Chlorocebus sabaeus MYO1C (Myosin IC)

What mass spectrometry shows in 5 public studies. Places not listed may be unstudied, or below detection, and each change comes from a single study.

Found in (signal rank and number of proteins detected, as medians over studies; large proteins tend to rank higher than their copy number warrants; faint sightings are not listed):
* COS-7 cells — rank 310 of 7900 (1 study)
* Vero E6 cells (Chlorocebus sabaeus with Severe acute respiratory syndrome coronavirus 2) — rank 560 of 4300 (4 studies, 530 to 2400)
* Vero E6 cells — rank 1500 of 5100 (2 studies, 740 to 2400)